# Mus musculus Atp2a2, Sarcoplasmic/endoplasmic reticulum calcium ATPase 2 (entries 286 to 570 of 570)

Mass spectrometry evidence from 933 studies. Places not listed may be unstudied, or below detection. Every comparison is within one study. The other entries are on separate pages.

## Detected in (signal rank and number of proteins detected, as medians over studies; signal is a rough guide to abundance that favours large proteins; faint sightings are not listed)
- back skin	#670 of 3600 (1 study)
- quadriceps muscle	#620 of 3100 (3 studies, 270 to 830)
- activated CD4+ T cells	#760 of 4600 (2 studies, 390 to 1100)
- rod photoreceptors	#370 of 1100 (1 study)
- CT26 cells	#530 of 2100 (1 study)
- CD4+ T cells	#930 of 6600 (8 studies, middle half 440 to 1200)
- hepatocellular carcinoma tumor	#380 of 1100 (1 study)
- C2C12 cells	#900 of 6100 (2 studies, 880 to 920)
- naive CD4+ T cells	#720 of 3800 (3 studies, 540 to 1300)
- Hoxb8-derived macrophages	#840 of 5100 (2 studies, 400 to 1300)
- calvaria	#790 of 4600 (1 study)
- retinal progenitor cells	#810 of 4700 (1 study)
- bone marrow-derived macrophages (Mus musculus with Mycobacterium avium)	#550 of 2100 (1 study)
- naive CD8+ T cells	#820 of 4700 (2 studies, 640 to 1000)
- Pfa1 embryonic fibroblasts	#520 of 1900 (1 study)
- neuroblastoma tumor	#1100 of 8200 (2 studies, 660 to 1500)
- colon absorptive progenitor cells	#490 of 1600 (1 study)
- muscle	#570 of 2200 (2 studies, 400 to 740)
- colon enterocytes	#490 of 1500 (1 study)
- abscess interface (Mus musculus with Staphylococcus aureus)	#600 of 2200 (1 study)
- Hoxb8-derived neutrophils	#800 of 3900 (1 study)
- kidney cortex	#540 of 1800 (1 study)
- colon secretory progenitor cells	#430 of 1100 (1 study)
- forepaw	#770 of 3500 (1 study)
- gastrocnemius muscle	#690 of 2700 (5 studies, 420 to 850)
- Hoxb8 progenitor cells	#910 of 4800 (1 study)
- oocytes and preimplantation embryos	#680 of 2600 (1 study)
- activated B cells	#1200 of 7800 (2 studies, 620 to 1700)
- mIMCD-3 cells	#950 of 5100 (2 studies, 410 to 1500)
- gonadal white adipose tissue	#440 of 1000 (1 study)
- epididymal white adipose tissue	#930 of 4600 (4 studies, 33 to 1200)
- femur	#1100 of 6200 (1 study)
- colon tuft cells	#400 of 830 (1 study)
- small cell lung cancer cells	#1000 of 5700 (1 study)
- natural killer cells	#940 of 4600 (2 studies, 670 to 1200)
- pelvis	#1100 of 6100 (1 study)
- cone photoreceptors	#470 of 1100 (1 study)
- visceral adipose tissue	#1100 of 6300 (2 studies, 490 to 1800)
- forearm bone	#1200 of 6400 (1 study)
- colon crypt stem cells	#600 of 1600 (1 study)
- mast cells	#1200 of 6600 (1 study)
- colonic mucus	#600 of 1500 (1 study)
- subcutaneous adipose tissue	#1200 of 6200 (2 studies, 440 to 2000)
- morula	#770 of 2400 (4 studies, 420 to 1200)
- immortalized bone marrow-derived macrophages	#1000 of 4400 (5 studies, 220 to 1900)
- lens fiber cells	#770 of 2300 (1 study)
- kidney abscess (Mus musculus with Staphylococcus aureus)	#740 of 2100 (1 study)
- activated T cells	#780 of 2300 (1 study)
- LSK hematopoietic stem and progenitor cells	#660 of 1500 (1 study)
- kidney (Mus musculus with Mouse kidney parvovirus)	#820 of 2100 (1 study)
- monocytic MDSCs	#800 of 1900 (1 study)
- tibialis anterior muscle	#1000 of 3000 (1 study)
- feces	#610 of 990 (1 study)
- marginal zone B cells	#1400 of 4900 (1 study)
- splenic marginal zone B cells	#1400 of 4900 (1 study)
- pre-B cells	#1100 of 3000 (2 studies, 350 to 1900)
- blood myeloid cells	#1800 of 6000 (1 study)
- splenic CD4+ T cells	#960 of 1700 (1 study)
- saliva	#1300 of 2700 (1 study)
- flexor digitorum brevis muscle	#1000 of 1700 (1 study)
- iKras PDAC cells	#1900 of 5100 (1 study)
- type II pneumocytes	#1100 of 1600 (1 study)
- synovial fluid	#1300 of 2000 (1 study)
- reticulocytes	#1500 of 2700 (1 study)
- mammary xenograft tumor (Homo sapiens with Mus musculus)	#5300 of 8100 (1 study)

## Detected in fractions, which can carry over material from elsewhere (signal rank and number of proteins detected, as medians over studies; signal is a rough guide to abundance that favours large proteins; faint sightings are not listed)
- heart, integral membranes	#2 of 1100 (1 study)
- heart, decellularized extracellular matrix	#7 of 2600 (1 study)
- heart left ventricle, soluble fraction	#11 of 3800 (1 study)
- gastrocnemius muscle, soluble fraction	#12 of 4300 (1 study)
- heart, membranes	#13 of 3800 (2 studies, 5 to 21)
- urinary bladder, integral membranes	#19 of 1800 (1 study)
- primary myoblasts, cytoplasm	#43 of 3800 (1 study)
- brain, membranes	#44 of 3900 (3 studies, 27 to 320)
- hippocampus, autophagic vesicles	#41 of 1800 (1 study)
- intestine, integral membranes	#43 of 1900 (1 study)
- brain, synaptic vesicles	#63 of 3100 (1 study)
- forebrain, integral membranes	#52 of 1900 (1 study)
- brain, synaptoneurosomes	#79 of 4300 (1 study)
- cerebral cortex, synaptoneurosomes	#94 of 5500 (2 studies, 70 to 120)
- GT1-7 cells, light organelle pellet	#79 of 3500 (1 study)
- hippocampus, FACS-sorted mossy fiber synaptosomes	#66 of 2400 (1 study)
- cerebellum, synaptic membranes	#75 of 3000 (1 study)
- testis, extracellular vesicles	#32 of 500 (1 study)
- spleen, integral membranes	#70 of 2200 (1 study)
- lung, integral membranes	#70 of 2200 (1 study)
- testis, 80S ribosomes	#59 of 1400 (1 study)
- small intestinal epithelial cells, membranes	#130 of 6400 (1 study)
- prefrontal cortex, synaptic membranes	#90 of 3100 (1 study)
- bone marrow-derived dendritic cells, phagosomes	#78 of 2300 (1 study)
- kidney, integral membranes	#70 of 1700 (1 study)
- spinal cord, insoluble fraction	#100 of 3800 (1 study)
- hippocampus, synaptic membranes	#91 of 2900 (1 study)
- brain, synaptosomes	#74 of 1800 (1 study)
- splenic dendritic cells, intracellular compartment	#68 of 1500 (1 study)
- bone marrow, membranes	#170 of 8500 (1 study)
- cerebral cortex, synaptic membranes	#61 of 1100 (1 study)
- neocortex, polysomes	#83 of 2000 (1 study)
- primary hepatocytes, insoluble fraction	#92 of 2200 (1 study)
- cerebral cortex, synaptosomes	#170 of 6400 (2 studies, 41 to 300)
- embryonic stem cells, cell surface	#78 of 1000 (1 study)
- GT1-7 cells, mitochondria	#140 of 3400 (1 study)
- RAW264.7 cells, phagosomes	#130 of 2800 (1 study)
- J774 macrophages, light membranes	#140 of 3100 (1 study)
- striatum synaptosomes, synaptosomes	#130 of 2500 (1 study)
- lung, extracellular vesicles	#140 of 2600 (1 study)
- neocortex, 80S ribosomes	#130 of 2200 (1 study)
- skeletal muscle, integral membranes	#91 of 1100 (1 study)
- adipocytes, extracellular vesicles	#120 of 1800 (1 study)
- mesothelial cells, membranes	#230 of 6000 (1 study)
- pancreas, soluble fraction	#190 of 4000 (1 study)
- intestinal organoids, mitochondria	#160 of 2700 (1 study)
- striatum, synaptic membranes	#170 of 2700 (2 studies, 83 to 250)
- bone marrow-derived macrophages, phagosomes	#150 of 2100 (1 study)
- striatum, synaptosomes	#230 of 4300 (2 studies, 90 to 360)
- dental epithelium, cytoplasm	#98 of 790 (1 study)
- B16-F10 cells, protein aggregates	#130 of 1400 (1 study)
- brain, pericentric heterochromatin	#210 of 2800 (1 study)
- inferior colliculus, synaptosome-enriched P2 fraction	#270 of 4700 (1 study)
- synaptosomes	#190 of 2300 (2 studies)
- hippocampus, synaptosomes	#260 of 3900 (6 studies, 56 to 330)
- cerebral cortex, cytosol	#380 of 8200 (1 study)
- heart, mitochondria	#150 of 1300 (11 studies, middle half 78 to 220)
- hepatic stellate cells, membranes	#270 of 3900 (1 study)
- E0771 LM2 cells, plasma membrane	#250 of 3300 (1 study)
- brain, amyloid plaques	#110 of 610 (1 study)
- liver, cytoplasm	#360 of 6600 (1 study)
- brain, mitochondria	#220 of 2400 (3 studies, 180 to 380)
- splenic dendritic cells, plasma membrane	#180 of 1400 (1 study)
- retina, membranes	#250 of 2600 (2 studies, 110 to 390)
- placenta, extracellular vesicles	#170 of 1200 (1 study)
- cortical neuron soma, soma	#380 of 5800 (1 study)
- brain and spinal cord, myelin	#330 of 4400 (1 study)
- pancreas, extracellular matrix-enriched fraction	#180 of 1200 (1 study)
- retina outer nuclear layer, outer nuclear layer	#300 of 3200 (1 study)
- brain, extracellular vesicles	#220 of 1700 (4 studies, 95 to 300)
- tail tendon, soluble fraction	#280 of 2600 (1 study)
- MH-S cells, extracellular vesicles	#360 of 4300 (1 study)
- hippocampus, cytosol	#490 of 7800 (1 study)
- hepatic stellate cells, cytosol	#320 of 3100 (1 study)
- striatum, crude synaptosomes	#160 of 830 (1 study)
- lung, insoluble fraction	#260 of 2000 (1 study)
- hippocampus, P2 membrane fraction	#310 of 2900 (1 study)
- induced regulatory T cells, cell surface	#290 of 2400 (1 study)
- lung, soluble fraction	#260 of 1900 (1 study)
- kidney tubular epithelial cells, mitochondria	#230 of 1400 (1 study)
- lung, nuclear extract	#550 of 7400 (1 study)
- skeletal muscle, soluble fraction	#360 of 3100 (1 study)
- MC3T3-E1 cells, matrix vesicles	#260 of 1600 (1 study)
- pluripotent stem cells, chromatin	#480 of 5600 (1 study)
- skeletal muscle, myofibrillar fraction	#210 of 1100 (1 study)
- pancreatic cancer cells, cell surface	#160 of 590 (1 study)
- cortical neuron neurites, neurites	#460 of 4500 (1 study)
- brain, myelin	#250 of 1300 (2 studies, 230 to 270)
- brown adipocytes, mitochondria	#400 of 3200 (1 study)
- macrophages, ribosomes	#280 of 1400 (1 study)
- early differentiated embryonic stem cells, chromatin	#470 of 4200 (1 study)
- brain, nucleus	#400 of 3100 (1 study)
- cortical neurons, axons	#250 of 1100 (1 study)
- epiblast stem cells, chromatin	#500 of 4000 (1 study)
- embryonic fibroblasts, chromatin gradient fraction 2	#350 of 1900 (1 study)
- retina photoreceptor segments, photoreceptor segments	#440 of 3000 (1 study)
- frontal cortex, synaptosomes	#430 of 3000 (1 study)
- embryonic stem cells, cytosol	#460 of 3300 (1 study)
- brain microvessels, microvascular fragments	#770 of 9100 (1 study)
- M1 myeloid leukemia cells, cell surface	#230 of 800 (1 study)
- liver, post-nuclear supernatant	#530 of 3800 (1 study)
- liver, mitochondria	#410 of 2300 (4 studies, 360 to 600)
- cerebral cortex, synaptic fraction	#360 of 1700 (1 study)
- embryonic stem cells, nuclear extract	#520 of 3200 (2 studies)
- C2C12 cells, cytoplasm	#770 of 6900 (1 study)
- cortical neurons, membranes	#410 of 1900 (1 study)
- skeletal muscle, cytosol	#360 of 1500 (1 study)
- C2C12 cells, nucleus	#720 of 5800 (1 study)
- gonadal white adipocytes, culture medium	#800 of 6900 (1 study)
- liver, membranes	#580 of 3500 (1 study)
- embryonic stem cells, mitotic chromosomes	#580 of 3100 (1 study)
- T-cell blasts, exosomes	#610 of 3100 (1 study)
- forebrain excitatory neurons, nucleus	#510 of 2100 (1 study)
- embryonic stem cells, nucleus	#820 of 5400 (2 studies, 680 to 970)
- stem cells, chromatin	#770 of 4300 (1 study)
- T-cell blasts, T-cell immunological synaptosomes	#700 of 3300 (1 study)
- embryonic stem cells, chromatin	#770 of 3900 (4 studies, 530 to 1100)
- iKras PDAC cells, OOPS organic phase	#700 of 2800 (1 study)
- dermal microvascular endothelial cells, extracellular vesicles	#820 of 3300 (1 study)
- small intestinal epithelial cells, cytosol	#1000 of 4900 (1 study)
- liver, nuclear extract	#1300 of 6500 (1 study)
- mesothelial cells, cytosol	#1300 of 4200 (1 study)
- kidney, nuclear extract	#1700 of 7200 (1 study)

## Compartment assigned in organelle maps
- endoplasmic reticulum	cortical neurons, kidney, liver, tibialis anterior muscle
- endoplasmic reticulum and golgi apparatus	E14TG2a cells

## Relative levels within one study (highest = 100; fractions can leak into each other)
- skeletal muscle 100, heart 97, telencephalon 43, cerebellum 42, down to spleen 33
- intestinal smooth muscle 100, intestinal crypt (Paneth cell-enriched) 45, intestinal villus 37
- kidney 100, lung 71, thymus 22, spleen 18
- late 2-cell embryo 100, 4-cell embryo 90, MII oocytes 87, late 1-cell embryo 86, down to morula 45
- brain 100, kidney 57, liver 47
- skeletal muscle 100, heart 36, brain 5, stomach 4, down to liver 1
- dorsal spinal cord 100, dorsal root ganglion 78, paw skin 61, sciatic nerve 39
- fractions of neural stem cells: nucleus 100, whole 94, cytosol 22
- fractions of 4T1 cells: 2800 g pellet 100, blebbisomes 89, large extracellular vesicles 37, motile vesicles 15, down to small extracellular vesicles 7

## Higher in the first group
- LPS + IL-4 stimulation vs naive [primary B cells from mouse lymph nodes, activated in culture]: 2.1-fold (n=3)
- activated vs naive [primary B cells from mouse lymph nodes]: 3.1-fold (n=3)
- LPS and IL-4 (24 h) vs naive [CD19+ B cells sorted from lymph nodes of adult C57BL/6 mice]: 2.2-fold (n=3)
- TLR9 ligand added vs none, in wild-type B cells stimulated with anti-IgM and anti-CD40 [splenic CD23+ B cells from mice, purified and stimulated in vitro]: 1.4-fold (n=4)
- anti-CD40 + IL-4 (40 h) vs naive [B cells purified from lymph nodes of adult C57BL/6 mice]: 1.9-fold (n=3)
- anti-IgM (40 h) vs naive [B cells purified from lymph nodes of adult C57BL/6 mice]: 2.1-fold (n=3)
- anti-IgM + anti-CD40 (40 h) vs naive [B cells purified from lymph nodes of adult C57BL/6 mice]: 2.3-fold (n=3)
- anti-IgM + anti-CD40 + IL-4 (40 h) vs naive [B cells purified from lymph nodes of adult C57BL/6 mice]: 2.2-fold (n=3)
- anti-IgM + IL-4 (40 h) vs naive [B cells purified from lymph nodes of adult C57BL/6 mice]: 1.8-fold (n=3)
- Compound 27 Elovl1 inhibitor (5 days) vs vehicle [cytoplasmic fraction of bone marrow cells from INR leukemic mice co-cultured with bone marrow endothelial cells]: 1.8-fold (n=3)
- Candida albicans infection (5 days) vs PBS injection [flow-sorted bone marrow neutrophils of adult mice]: 1.6-fold (n=3)
- 4 weeks vs 1 week of age [brain of C57BL/6J mice]: 1.8-fold (n=9)
- cold (6 °C) for 7 days vs thermoneutrality (30 °C) [crude mitochondrial fraction from brown adipose tissue of adult mice]: 2.5-fold (n=3)
- CD3/CD28 activation for 24 h vs non-stimulated, empty vector [primary CD4+ T cells from mice transduced with an empty vector]: 1.6-fold (n=4)
- CD3/CD28 activation for 48 h vs non-stimulated, empty vector [primary CD4+ T cells from mice transduced with an empty vector]: 1.7-fold (n=4)
- CD3/CD28 stimulation for 48 h vs not stimulated, Foxk1 knockout [CD8+ T cells from wild-type mice]: 2.1-fold (n=4)
- wild-type C. rodentium-attached cells (6 dpi) vs uninfected [EpCAM+ colonic epithelial cells sorted from distal colon of C57BL/6 mice]: 1.3-fold (n=3)
- COX10 knockout vs wild type [gastrocnemius muscle of adult male mice]: 2.4-fold (n=3)
- wild-type Citrobacter rodentium infection vs uninfected [intestinal epithelial cells isolated from the colon of mice]: 1.3-fold (n=2)
- DEN-induced tumor vs saline-treated liver [mitochondria isolated from liver of adult C3H/HeJ mice]: 1.7-fold (n=8)
- DEN-induced tumor vs nontumor tissue of DEN-treated mice [mitochondria isolated from liver of adult C3H/HeJ mice]: 1.8-fold (n=9)
- hepatocyte-specific Atg7 knockout vs control [cytoplasmic fraction of livers from 3-month-old C57BL/6 mice]: 2.1-fold
- hepatocyte Atg7 knockout with p62 S351A vs control [cytoplasmic fraction of livers from 3-month-old C57BL/6 mice]: 1.9-fold
- hepatocyte Atg7 knockout with p62 T352A vs control [cytoplasmic fraction of livers from 3-month-old C57BL/6 mice]: 2-fold
- IL-4 and IL-33 vs untreated [cultured primary mouse mast cells]: 1.5-fold (n=4)
- IgE, IL-4 and IL-33 vs untreated [cultured primary mouse mast cells]: 1.8-fold (n=4)
- day 21 vs day 7 of osteogenic differentiation [matrix vesicles isolated from extracellular matrix of MC3T3-E1 mouse osteoblast cultures]: 1.6-fold (n=3)
- 24 h activation with anti-CD3/CD28 vs resting, young mice [naive CD4+ T cells purified from spleens of mice]: 2-fold (n=3)
- postnatal day 5 vs day 2 [oocytes isolated from mouse ovaries]: 1.8-fold (n=6)
- beta-cell Atg7 knockout vs littermate control [islets of Langerhans from young adult mice]: 1.4-fold (n=3)
- 24 h 2D culture of primary hepatocytes vs whole liver [primary hepatocytes isolated from liver of adult male C57BL/6NTac mice and 2D-cultured vs liver of adult male C57BL/6NTac mice]: 6.7-fold (n=8)
- ERK inhibitor (24 h) vs DMSO [primary myoblasts isolated from mouse gastrocnemius muscle and expanded in culture]: 2-fold (n=3)
- activated (CD11a-positive) vs control (CD11a-negative) CD4+ T cells, in wild-type mice [flow-sorted splenic CD4+ T cells from Plasmodium chabaudi-infected mice at day 6 of infection]: 1.9-fold (n=3)
- activated (CD11a-positive) vs control (CD11a-negative) CD4+ T cells, in P2rx7 knockout mice [flow-sorted splenic CD4+ T cells from Plasmodium chabaudi-infected mice at day 6 of infection]: 2.2-fold (n=3)

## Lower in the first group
- low-quality vs standard-quality feeder layer, medium at 16 h [conditioned medium of lethally irradiated mouse 3T3-J2 fibroblast feeder cells]: 7.8-fold (n=3)
- Eif4a1 knockout vs wild type [splenic B cells from Cd23-cre mice activated for 24 h on CD40L-expressing feeder cells with IL-4]: 1.5-fold (n=3)
- high-fat diet vs regular chow diet, 6 months [aorta of Ldlr-deficient mice]: 1.5-fold (n=4)
- blastocyst vs full-grown oocyte [blastocysts from C57BL/6J female x PWK/PhJ male mice, cultured in vitro from 8-cell embryos vs full-grown oocytes of C57BL/6J female mice]: 2.8-fold (n=2)
- sorafenib vs DMSO [C2C12 mouse myotubes]: 2.4-fold (n=3)
- DSS colitis day 10 vs healthy [decellularized extracellular matrix of colon from mice]: 1.6-fold (n=5)
- XO vs XX wild type [female 1.8 XX mouse embryonic stem cells]: 1.6-fold (n=6)
- Ssbp1 knockout vs control [ultrapure mitochondria isolated from hearts of 17-week-old mice]: 2-fold (n=5)
- heterozygous Chchd10 mutant knock-in vs wild type [heart tissue of mice]: 2.4-fold (n=4)
- cardiac-specific Cox10 knockout vs wild type [heart of young mice]: 1.4-fold (n=5)
- Mterf4 knockout vs control [Percoll-purified mitochondria from hearts of mice]: 2.4-fold (n=4)
- Lrpprc knockout vs control [Percoll-purified mitochondria from hearts of mice]: 2.2-fold (n=3)
- Twnk knockout vs control [Percoll-purified mitochondria from hearts of mice]: 1.8-fold (n=3)
- Barth syndrome model vs wild type, both given solvent [heart tissue of mice]: 2-fold (n=3)
- postnatal day 30 vs postnatal day 1, wild type [whole lenses of postnatal day 30 C57BL/6J mice vs whole lenses of postnatal day 1 C57BL/6J mice]: 1.3-fold (n=3)
- lorlatinib vs DMSO [mouse lung tumor-derived cells expressing Eml4-Alk variant 3]: 1.6-fold (n=4)
- beta-cell Vps41 knockout vs floxed control [pancreatic islets of female mice]: 1.7-fold (n=3)
- IFN-γ activation vs resting [phagosomes isolated from RAW264.7 mouse macrophages]: 2-fold (n=3)
- Pkp2 conditional knockout vs control [right ventricle of mice]: 1.6-fold (n=5)
- smooth muscle-specific LRP1 knockout vs wild type [superior mesenteric artery of 14-week-old mice]: 3-fold (n=4)
- corneal abrasion (18 h) vs basal, in Pax6+/+ mice [tears of adult female mice]: 1.8-fold (n=5)

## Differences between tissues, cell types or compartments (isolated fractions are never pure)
- MoVes vs small EVs [extracellular vesicles from mouse 4T1 breast cancer cells]: 2.3-fold higher (n=3)
- MoVes vs large EVs [extracellular vesicles from mouse 4T1 breast cancer cells]: 2.4-fold lower (n=3)
- MDVs vs parental mitochondria, PINK1 wild-type [Mus musculus brain]: 13-fold lower (n=3)
- MDVs vs parental mitochondria, PINK1 knockout [Mus musculus brain]: 8.7-fold lower (n=3)
- secretory progenitors and deep crypt secretory cells vs stem cells [Mus musculus]: 1.6-fold higher (n=3)
- dentate gyrus granule cells vs CA pyramidal cells [Mus musculus]: 1.6-fold lower (n=2)
- crypt region (Paneth cell-enriched) vs smooth muscle [laser-capture microdissected regions of mouse small intestine]: 2.1-fold lower (n=3)
- kidney vs brain [Mus musculus]: 1.6-fold lower (n=2)
- kidney vs brain [Mus musculus]: 1.8-fold lower (n=2)
- Lgr5-high cells vs Lgr5-low cells [Mus musculus]: 1.5-fold lower (n=12)
- liver vs brain [Mus musculus]: 2.1-fold lower (n=2)
- lung vs liver [Mus musculus membranes]: 4.2-fold higher (n=3)
- mesangial cells vs endothelial cells [Mus musculus]: 1.7-fold higher (n=5)
- nucleus vs cytosol [mouse neural stem cells]: 4-fold higher (n=4)
- type IIa vs type I fibers [myosin-heavy-chain-immunolabeled, laser-microdissected skeletal muscle fibers from soleus and tibialis anterior of wild-type mice]: 2.7-fold lower (n=13)
- type IIb vs type I fibers [myosin-heavy-chain-immunolabeled, laser-microdissected skeletal muscle fibers from soleus and tibialis anterior of wild-type mice]: 27-fold lower (n=15)
- type IIx vs type I fibers [myosin-heavy-chain-immunolabeled, laser-microdissected skeletal muscle fibers from soleus and tibialis anterior of wild-type mice]: 48-fold lower (n=13)
- type IIx vs type IIb fibers [myosin-heavy-chain-immunolabeled, laser-microdissected skeletal muscle fibers from soleus and tibialis anterior of wild-type mice]: 2.1-fold lower (n=13)
- fast-twitch vs slow-twitch fibres, wild type [single skeletal muscle fibres from mice]: 19-fold lower (n=4)
- TIS vs parental cell lysate [Mus musculus T-cell blasts]: 2.9-fold lower (n=3)
- exosomes vs parental cell lysate [Mus musculus T-cell blasts]: 1.8-fold lower (n=3)

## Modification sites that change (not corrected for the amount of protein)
- S38 phosphorylation (O55143): pilocarpine-induced status epilepticus vs mock treatment, both 24 h after, diazepam given to both [hippocampus of adult male C57BL/6N mice]: 1.4-fold higher (n=4)
- S661 phosphorylation (O55143): HBSS starvation (1 h) vs fed DMEM, in ULK1-re-expressing cells [ULK1/ULK2 double knockout mouse embryonic fibroblasts]: 1.5-fold higher (n=5)
- S661 phosphorylation (O55143): 32 °C vs 37 °C, both in 350 mOsm/l medium [quiescent primary lung fibroblasts from mice, grown to confluence in culture]: 1.4-fold lower (n=2)
- S663 phosphorylation (O55143): chronic insulin vs untreated, both insulin-stimulated [mouse 3T3-L1 adipocytes differentiated in culture]: 2-fold lower (n=4)
- S663 phosphorylation (O55143): dexamethasone vs untreated, both unstimulated [mouse 3T3-L1 adipocytes differentiated in culture]: 1.8-fold lower (n=4)
- S663 phosphorylation (O55143): quizartinib (24 h) vs untreated [mouse Ba/F3 cells expressing FLT3-ITD with the insertion in the juxtamembrane domain]: 2.2-fold higher (n=4)
- S663 phosphorylation (O55143): 72 h of epiblast-like cell induction vs untreated [mouse embryonic stem cells (E14TG2a) differentiated towards epiblast-like cells]: 3.5-fold lower (n=4)
- S663 phosphorylation (O55143): 450 mOsm/l medium vs 350 mOsm/l control, both at 37 °C [quiescent primary lung fibroblasts from mice, grown to confluence in culture]: 1.4-fold higher (n=2)
- S663 phosphorylation (O55143): 32 °C vs 37 °C, both in 350 mOsm/l medium [quiescent primary lung fibroblasts from mice, grown to confluence in culture]: 1.7-fold lower (n=2)
- S663 phosphorylation (O55143): low dose SKF vs vehicle [striatum of mice]: 4.1-fold lower (n=4)